## Microsomal glutathione S-transferase 1 (MGST1) in Homo sapiens (entries 1 to 275 of 827)

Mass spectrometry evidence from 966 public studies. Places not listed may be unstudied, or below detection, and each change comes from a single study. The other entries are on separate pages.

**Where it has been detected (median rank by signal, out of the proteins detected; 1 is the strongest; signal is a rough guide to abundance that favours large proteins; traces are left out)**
• NUGC-4 cells | no. 41 of 2300 (1 study)
• cultured adipocytes | no. 99 of 6000 (1 study)
• CuFi-5 cells | no. 79 of 3700 (1 study)
• hepatic stellate cells | no. 120 of 6400 (1 study)
• CaOV3 cells | no. 120 of 5000 (1 study)
• jejunal enteroids | no. 150 of 6700 (1 study)
• MKN45 cells | no. 91 of 2400 (1 study)
• jejunal enterocytes | no. 160 of 6200 (1 study)
• KM12SM cells | no. 180 of 6700 (1 study)
• primary hepatocytes | no. 160 of 4900 (3 studies, 44 to 400)
• intracellular in epithelial cells (Pseudomonas aeruginosa with Homo sapiens) | no. 160 of 4200 (1 study)
• patient-derived tumoroids | no. 220 of 6600 (1 study)
• hepatocyte spheroids | no. 160 of 3200 (3 studies, 44 to 170)
• UMRC-2 cells | no. 140 of 2400 (1 study)
• hepatocytes | no. 180 of 3500 (7 studies, 28 to 470)
• liver sinusoidal endothelial cells | no. 250 of 6800 (1 study)
• KM12C cells | no. 250 of 6800 (1 study)
• jejunal mucosa | no. 250 of 6400 (1 study)
• cholangiocytes | no. 280 of 7500 (1 study)
• adipocytes | no. 200 of 3700 (2 studies, 5 to 400)
• JHOC-5 cells | no. 270 of 6900 (2 studies, 150 to 400)
• HepaRG cells | no. 160 of 2200 (3 studies, 73 to 480)
• pheochromocytoma cells | no. 200 of 3600 (1 study)
• liver | no. 250 of 4700 (20 studies, middle half 140 to 400)
• thoracic aorta | no. 300 of 6800 (1 study)
• SU.86.86 cells | no. 340 of 7900 (1 study)
• liver spheroids | no. 230 of 3700 (2 studies, 160 to 300)
• differentiated neural progenitor cells | no. 310 of 5900 (1 study)
• HFF-1 cells | no. 300 of 5400 (3 studies, 160 to 2300)
• NUGC cells | no. 190 of 2200 (1 study)
• liver metastasis | no. 350 of 7000 (1 study)
• DU145 cells | no. 340 of 6200 (2 studies, 120 to 570)
• iPSC-derived cardiomyocyte differentiation culture | no. 290 of 4400 (1 study)
• A549-ACE2 cells (Homo sapiens with Severe acute respiratory syndrome-related coronavirus) | no. 340 of 5700 (1 study)
• fibroblasts | no. 380 of 5700 (6 studies, 250 to 4500)
• adrenal gland | no. 400 of 6300 (3 studies, 140 to 1700)
• H441 cells | no. 440 of 7600 (3 studies, 310 to 650)
• H1944 cells | no. 270 of 2700 (1 study)
• adrenal medulla | no. 270 of 2400 (1 study)
• QH cells | no. 330 of 3500 (1 study)
• amniotic fluid cells | no. 300 of 2700 (1 study)
• glioblastoma primary cells | no. 320 of 3200 (1 study)
• granulosa cells | no. 370 of 4000 (4 studies, 170 to 880)
• MOLM-13 cells | no. 460 of 5800 (3 studies, 240 to 3000)
• tumor pericytes | no. 460 of 5600 (1 study)
• NIH:OVCAR-3 cells | no. 440 of 4900 (1 study)
• A375R cells | no. 470 of 5600 (1 study)
• visceral adipose tissue | no. 300 of 2300 (3 studies, 170 to 520)
• RCC4 cells | no. 530 of 6300 (1 study)
• HCCLM3 cells | no. 510 of 5800 (1 study)
• dermal fibroblasts | no. 500 of 5700 (9 studies, middle half 350 to 890)
• BT-20 cells | no. 520 of 6000 (2 studies, 470 to 570)
• HCC1937 cells | no. 440 of 4100 (1 study)
• intestinal organoid monolayers (Homo sapiens with microbial community) | no. 550 of 6300 (1 study)
• myospheres | no. 350 of 2500 (1 study)
• Calu-3 cells | no. 620 of 7400 (2 studies, 220 to 1000)
• prostate cancer organoids | no. 610 of 7100 (1 study)
• breast | no. 560 of 5900 (3 studies, 200 to 2600)
• rectal cancer | no. 460 of 4000 (1 study)
• nasal epithelium ALI culture | no. 480 of 4300 (1 study)
• iPSC-derived endothelial cells | no. 610 of 6700 (1 study)
• mature monocyte-derived dendritic cells | no. 460 of 3800 (1 study)
• brown adipocytes | no. 420 of 3100 (1 study)
• NT2-D1 cells | no. 530 of 4800 (1 study)
• NT2 cells | no. 600 of 6100 (2 studies, 470 to 740)
• trophectoderm-like cells | no. 740 of 8600 (1 study)
• cardiac microtissue | no. 460 of 3300 (1 study)
• induced hepatocytes | no. 610 of 5900 (1 study)
• PSN1 cells | no. 760 of 8900 (1 study)
• BEAS-2B cells | no. 410 of 2500 (1 study)
• Calu-3 cells (Homo sapiens with Severe acute respiratory syndrome coronavirus 2) | no. 710 of 7400 (4 studies, 100 to 2500)
• diffuse intrinsic pontine glioma cells | no. 490 of 3300 (1 study)
• nasal epithelium ALI culture (Homo sapiens with Severe acute respiratory syndrome coronavirus 2) | no. 560 of 4300 (1 study)
• Huh-7 Lunet cells | no. 450 of 2700 (1 study)
• mature monocyte-derived dendritic cells (Homo sapiens with human herpesvirus 1) | no. 530 of 3800 (1 study)
• adipose-derived stem cells | no. 480 of 3100 (1 study)
• meibomian gland carcinoma cells | no. 540 of 3800 (1 study)
• HD-MB03 cells | no. 580 of 4300 (2 studies, 500 to 660)
• PEO1 cells | no. 700 of 6300 (1 study)
• HT-29 cells | no. 770 of 7500 (5 studies, 240 to 4400)
• MKN cells | no. 420 of 2200 (1 study)
• subcutaneous adipose tissue | no. 500 of 3100 (4 studies, 240 to 680)
• mature monocyte-derived dendritic cells (Homo sapiens with human herpesvirus 2) | no. 560 of 3800 (1 study)
• N/TERT-1 keratinocytes | no. 760 of 6900 (1 study)
• T47D cells | no. 630 of 4600 (6 studies, 300 to 3300)
• neural stem cells | no. 860 of 8400 (2 studies, 700 to 1000)
• leukemic stem/progenitor cells | no. 830 of 7800 (1 study)
• HL-60 cells | no. 640 of 4600 (6 studies, 150 to 2100)
• cardiac fibroblasts | no. 540 of 3200 (2 studies, 530 to 550)
• limbal epithelial stem cells | no. 620 of 4100 (1 study)
• AML blasts | no. 730 of 5800 (2 studies, 130 to 1300)
• A549 cells | no. 770 of 6200 (29 studies, middle half 430 to 1000)
• skeletal muscle myotubes | no. 570 of 3400 (2 studies, 170 to 980)
• hepatocyte-like cells | no. 560 of 3300 (1 study)
• NCI-H2030 cells | no. 740 of 5600 (2 studies, 660 to 820)
• Huh1 cells | no. 760 of 5900 (2 studies, 680 to 840)
• HFE145 cells | no. 480 of 2400 (1 study)
• bile duct | no. 680 of 4600 (1 study)
• pluripotent stem cells | no. 750 of 5600 (1 study)
• MCF10A cells | no. 670 of 4500 (10 studies, middle half 380 to 780)
• monocyte-derived mature dendritic cells | no. 620 of 3900 (1 study)
• monocytes (Homo sapiens with Zika virus) | no. 540 of 2800 (1 study)
• KM12 cells | no. 750 of 5500 (2 studies, 230 to 1300)
• valve interstitial cells | no. 880 of 7600 (1 study)
• A549 cells (Homo sapiens with Influenza A virus) | no. 860 of 7100 (4 studies, 320 to 1100)
• LNCaP cells | no. 790 of 6000 (7 studies, 180 to 1900)
• A-498 cells | no. 750 of 5300 (2 studies, 680 to 830)
• RERF-LC-KJ cells | no. 590 of 3300 (1 study)
• myotubes | no. 630 of 3700 (2 studies, 430 to 820)
• A549 cells (Homo sapiens with Influenza B virus) | no. 760 of 5300 (1 study)
• IMR-90 cells | no. 910 of 7500 (1 study)
• LS174T cells | no. 730 of 4700 (2 studies, 86 to 1400)
• HPNE cells | no. 750 of 4900 (1 study)
• HBEC3-KT cells | no. 730 of 4600 (1 study)
• DLD-1 cells | no. 950 of 7800 (4 studies, 320 to 3200)
• hTERT RPE-1 cells | no. 920 of 7100 (3 studies, 160 to 3400)
• monocyte-derived mature dendritic cells (Homo sapiens with Human alphaherpesvirus 2) | no. 680 of 3900 (1 study)
• kidney cortex | no. 750 of 4600 (2 studies, 650 to 840)
• peripheral blood leukocytes | no. 700 of 4100 (1 study)
• Flp-In T-REx 293 cells | no. 1000 of 8300 (1 study)
• monocyte-derived mature dendritic cells (Homo sapiens with Human alphaherpesvirus 1) | no. 700 of 3900 (1 study)
• teratoma | no. 660 of 3400 (1 study)
• OV231 cells | no. 960 of 7200 (1 study)
• SUM159PT cells | no. 840 of 5600 (6 studies, 93 to 2100)
• OVCAR-3 cells | no. 970 of 7300 (3 studies, 770 to 1200)
• pericytes | no. 910 of 6500 (1 study)
• U251 cells | no. 840 of 5400 (3 studies, 560 to 1900)
• pancreatic tumor epithelium | no. 640 of 3200 (1 study)
• U-87 MG cells | no. 820 of 5200 (4 studies, 80 to 1200)
• thyroid gland | no. 740 of 4100 (2 studies, 530 to 940)
• Panc 10.05 cells | no. 860 of 5500 (1 study)
• A549 cells (Homo sapiens with Severe acute respiratory syndrome coronavirus 2) | no. 750 of 4100 (4 studies, 280 to 2400)
• skin fibroblasts | no. 780 of 4400 (7 studies, 380 to 3500)
• pancreatic ductal adenocarcinoma xenograft (Homo sapiens with Mus musculus) | no. 630 of 2800 (1 study)
• H4 neuroglioma cells | no. 700 of 3500 (1 study)
• SNU-387 cells | no. 950 of 6300 (2 studies, 760 to 1100)
• ChiPS4 cells | no. 740 of 3900 (1 study)
• H4 cells | no. 870 of 5100 (1 study)
• HSMM-C3 cells | no. 790 of 4100 (1 study)
• C3A cells | no. 720 of 3400 (1 study)
• peripheral blood leukemia cells | no. 920 of 5600 (3 studies, 800 to 1400)
• LS180 cells | no. 1300 of 11000 (1 study)
• HepG2 cells | no. 980 of 6200 (19 studies, middle half 710 to 1300)
• A549 cells (Homo sapiens with Human adenovirus C serotype 5) | no. 940 of 5600 (1 study)
• bone marrow | no. 780 of 3800 (2 studies, 500 to 1000)
• embryonic stem cells | no. 1100 of 7100 (6 studies, 280 to 4100)
• GAMG cells | no. 1100 of 7000 (2 studies, 1000 to 1100)
• KYSE-270 cells | no. 1100 of 8300 (1 study)
• air-liquid interface bronchial epithelial cultures (Homo sapiens with Rhinovirus C) | no. 550 of 1900 (1 study)
• H292 cells | no. 520 of 1700 (1 study)
• OE33 cells | no. 860 of 4600 (2 studies, 730 to 1000)
• cardiac endothelial cells | no. 1200 of 8400 (1 study)
• synovial fibroblasts | no. 990 of 6000 (1 study)
• pancreatic cancer cell lines | no. 770 of 3500 (1 study)
• Huh7 cells (Homo sapiens with Dengue virus) | no. 560 of 1800 (1 study)
• RD cells | no. 1100 of 7700 (2 studies, 360 to 1900)
• SW620 cells | no. 1100 of 6800 (3 studies, 950 to 3900)
• urinary bladder | no. 730 of 3100 (2 studies, 520 to 940)
• Huh7 cells (Homo sapiens with Poliovirus) | no. 560 of 1800 (1 study)
• A549 cells (Homo sapiens with Simian adenovirus Y25 with Severe acute respiratory syndrome coronavirus 2) | no. 1100 of 6400 (1 study)
• hTERT-BJ-5ta fibroblasts | no. 640 of 2300 (1 study)
• cytotrophoblast progenitor cells | no. 720 of 2900 (1 study)
• HepAD38 cells | no. 890 of 4400 (1 study)
• thrombus | no. 650 of 2300 (1 study)
• PC-3 cells | no. 1000 of 5800 (10 studies, middle half 610 to 1800)
• keratinocytes | no. 850 of 3900 (4 studies, 620 to 1800)
• LM3 cells | no. 990 of 5300 (1 study)
• glioblastoma cells | no. 1100 of 6400 (5 studies, 650 to 3500)
• NCI-H1975 cells | no. 1000 of 5500 (2 studies, 730 to 1300)
• induced pluripotent stem cells | no. 1200 of 7300 (17 studies, middle half 520 to 1400)
• iPSC-derived astrocytes | no. 1100 of 6800 (4 studies, 500 to 1700)
• SK-HEP-1 cells | no. 840 of 3600 (1 study)
• bone marrow mesenchymal progenitor cells | no. 820 of 3500 (1 study)
• NCI-H292 cells | no. 630 of 2000 (1 study)
• peripheral blood AML blasts | no. 1000 of 5500 (1 study)
• liver endothelial cells | no. 1300 of 8400 (1 study)
• Huh7 cells | no. 1200 of 7000 (12 studies, middle half 720 to 1500)
• microglia | no. 1200 of 7200 (1 study)
• Merkel cell carcinoma xenograft tumor (Homo sapiens with Mus musculus) | no. 1500 of 11000 (1 study)
• MIA PaCa-2 cells | no. 1100 of 5200 (9 studies, middle half 710 to 1400)
• alveolar type 2 epithelial cells | no. 750 of 2600 (1 study)
• colon mucosa | no. 960 of 4200 (3 studies, 700 to 1900)
• brain endothelial cells | no. 1400 of 8500 (1 study)
• lung | no. 1100 of 5300 (6 studies, 530 to 2100)
• monocyte-derived macrophages | no. 1100 of 5700 (7 studies, 340 to 2000)
• intermediate monocytes | no. 960 of 4100 (1 study)
• umbilical vein endothelial cells | no. 1100 of 5400 (5 studies, 700 to 1800)
• exocrine pancreas | no. 1100 of 5800 (2 studies, 780 to 1500)
• SK-MEL-2 cells | no. 1200 of 6600 (1 study)
• MCF-7 cells | no. 1000 of 4400 (30 studies, middle half 590 to 1600)
• BJ fibroblasts | no. 760 of 2500 (1 study)
• ARPE-19 cells | no. 1200 of 6600 (2 studies, 670 to 1800)
• ME-1 cells | no. 1200 of 5800 (1 study)
• SF188 cells | no. 810 of 2800 (1 study)
• thyroid | no. 680 of 1900 (3 studies, 520 to 1100)
• bile | no. 700 of 2000 (2 studies, 590 to 810)
• RT-112 cells | no. 790 of 2600 (1 study)
• EBC-1 cells | no. 1100 of 5000 (2 studies, 1000 to 1200)
• kidney | no. 880 of 3200 (5 studies, 330 to 1600)
• lung adenocarcinoma cells | no. 1300 of 7100 (2 studies, 480 to 2200)
• macrophages | no. 950 of 3600 (2 studies, 580 to 1300)
• BxPC-3 cells | no. 920 of 3300 (3 studies, 920 to 1100)
• colorectal tumor | no. 1100 of 5100 (4 studies, 920 to 2000)
• iPSC-derived dopaminergic neurons | no. 1500 of 8800 (1 study)
• LS1034 cells | no. 1400 of 7900 (1 study)
• Huh7 cells (Homo sapiens with Zika virus) | no. 680 of 1800 (1 study)
• brainstem | no. 1000 of 4000 (1 study)
• lymph node | no. 720 of 2000 (1 study)
• MelJuso cells | no. 940 of 3400 (1 study)
• germinal vesicle oocytes | no. 1300 of 6000 (1 study)
• SNU-423 cells | no. 1300 of 6600 (1 study)
• Huh7 cells (Homo sapiens with MERS coronavirus) | no. 1400 of 6900 (1 study)
• MRC-5 cells (Homo sapiens with Simian adenovirus Y25 with Severe acute respiratory syndrome coronavirus 2) | no. 1300 of 5900 (1 study)
• AC16 cells | no. 1300 of 6500 (2 studies, 1200 to 1500)
• HUVEC | no. 1400 of 6500 (5 studies, 270 to 1700)
• HAP1 cells | no. 1400 of 7000 (11 studies, middle half 790 to 2200)
• AGS cells | no. 1200 of 5300 (3 studies, 1200 to 2400)
• bladder cancer cell lines | no. 1200 of 4900 (1 study)
• EA.hy926 cells | no. 1500 of 7900 (2 studies, 1100 to 2000)
• BT-474 cells | no. 1300 of 6100 (3 studies, 550 to 3600)
• Hs 578T cells | no. 1300 of 5800 (1 study)
• 2102Ep cells | no. 970 of 3200 (1 study)
• NCI-H838 cells | no. 970 of 3100 (1 study)
• Caki-2 cells | no. 990 of 3300 (1 study)
• skin | no. 1100 of 3700 (7 studies, 400 to 2100)
• SCC61 cells | no. 1000 of 3300 (1 study)
• KM12L4a cells | no. 1300 of 5600 (1 study)
• CD34+ bone marrow cells | no. 1100 of 4100 (1 study)
• KURAMOCHI cells | no. 1300 of 5100 (1 study)
• ES-2 cells | no. 1200 of 4800 (1 study)
• pericytes (Homo sapiens with Human immunodeficiency virus 1 with Severe acute respiratory syndrome coronavirus 2) | no. 1400 of 6500 (1 study)
• endometrial stromal cells | no. 640 of 1300 (1 study)
• RKO cells | no. 1300 of 5600 (8 studies, middle half 1100 to 2500)
• dentate gyrus | no. 1200 of 4900 (1 study)
• VM-Cub-1 cells | no. 880 of 2400 (1 study)
• honeycomb cyst airway | no. 1100 of 3500 (1 study)
• blood neutrophils | no. 1100 of 3900 (8 studies, middle half 1000 to 1300)
• cardiac organoids | no. 1300 of 5000 (2 studies, 1100 to 1500)
• RPE1 cells | no. 1100 of 3800 (4 studies, 700 to 1300)
• femoral artery | no. 1100 of 3600 (1 study)
• Huh7 cells (Homo sapiens with Severe acute respiratory syndrome coronavirus 2) | no. 1400 of 5900 (2 studies, 1300 to 1600)
• organotypic epidermis | no. 1500 of 6700 (1 study)
• kidney endothelial cells | no. 1700 of 8500 (1 study)
• NCI-H660 cells | no. 1800 of 9500 (1 study)
• colon organoids | no. 1100 of 3300 (3 studies, 360 to 4900)
• WPMY-1 cells | no. 1000 of 3100 (1 study)
• KGN cells | no. 1300 of 4600 (2 studies, 740 to 1800)
• epiretinal membrane | no. 640 of 1200 (1 study)
• pericytes (Homo sapiens with Severe acute respiratory syndrome coronavirus 2) | no. 1500 of 6500 (1 study)
• MDA-MB-415 cells | no. 1200 of 4000 (1 study)
• SW1463 cells | no. 1800 of 8600 (1 study)
• colon | no. 1300 of 4400 (5 studies, 570 to 2400)
• cultured cancer cells | no. 1700 of 8300 (1 study)
• H460 cells | no. 1300 of 4800 (2 studies, 860 to 1800)
• HFF cells infected with parasites (Toxoplasma gondii with Homo sapiens) | no. 1200 of 4000 (1 study)
• BPH1 cells | no. 770 of 1600 (1 study)
• VCaP cells | no. 1500 of 6300 (2 studies, 1100 to 2000)
• MDA-MB-231 cells | no. 1300 of 4700 (27 studies, middle half 930 to 2100)
• T24 cells | no. 1500 of 5700 (3 studies, 820 to 2000)
• Hep3B2.1-7 cells | no. 1600 of 6600 (1 study)
• neural progenitor cells | no. 1700 of 7500 (2 studies, 1500 to 1800)
• left ventricle myocardium | no. 560 of 800 (1 study)
• 22Rv1 cells | no. 1500 of 5600 (6 studies, 1100 to 2800)
• colorectal cancer organoid cells | no. 1400 of 4700 (2 studies, 390 to 2300)
• WaGa cells (Homo sapiens with Merkel cell polyomavirus) | no. 1300 of 4200 (1 study)
• bronchial epithelial cells | no. 1300 of 4600 (2 studies, 300 to 2400)
• ovarian tumor | no. 1700 of 7300 (3 studies, 280 to 3700)
• iPSC-derived cardiac cells | no. 1700 of 6800 (1 study)
• HBLAK cells | no. 990 of 2400 (1 study)
• small airway | no. 1000 of 2600 (1 study)
• kidney tubulointerstitium | no. 1700 of 6800 (1 study)
• bone marrow mesenchymal stromal cells | no. 1400 of 4800 (2 studies, 1100 to 1700)
• N/TERT keratinocytes | no. 1400 of 4700 (1 study)
• foreskin fibroblasts | no. 1100 of 3000 (3 studies, 780 to 3100)
• aortic endothelial cells | no. 1600 of 6100 (2 studies, 1100 to 2100)